**Ovca2, Esterase OVCA2 in Rattus norvegicus [A0ABK0LFP2]**

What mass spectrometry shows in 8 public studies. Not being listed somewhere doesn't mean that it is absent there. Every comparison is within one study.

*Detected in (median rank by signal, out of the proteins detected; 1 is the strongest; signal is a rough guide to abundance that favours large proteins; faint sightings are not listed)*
• oligodendrocyte precursor cells: rank 1200 of 3400 (1 study)
• INS-1E cells: rank 2600 of 10000 (1 study)
• PC12 cells: rank 2300 of 3900 (1 study)
• kidney: rank 3000 of 5100 (1 study)
• cardiomyocytes: rank 2700 of 4000 (1 study)
• testis: rank 3700 of 5600 (1 study)
• right ventricle: rank 3600 of 5300 (1 study)
• right atrium: rank 3800 of 5700 (1 study)
• neurointermediate lobe of pituitary: rank 4700 of 6800 (1 study)

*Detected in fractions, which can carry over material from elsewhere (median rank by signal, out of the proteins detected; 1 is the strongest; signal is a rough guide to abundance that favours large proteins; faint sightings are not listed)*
• INS-1E cells, cytoplasm: rank 1200 of 6800 (1 study)

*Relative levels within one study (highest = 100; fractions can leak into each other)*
• fractions of INS-1E cells: cytoplasm 100, whole 30, membranes 2

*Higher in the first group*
• membrane-enriched fraction of rat L6 myoblast cell line differentiated into myotubes; 7-day myotubes vs undifferentiated myoblasts: 1.5× (n=3)

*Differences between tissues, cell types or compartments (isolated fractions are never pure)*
• Rattus norvegicus INS-1E cells; cytoplasm vs total lysate: 2.4× higher (n=3)
• Rattus norvegicus INS-1E cells; membrane fraction vs total lysate: 15× lower (n=3)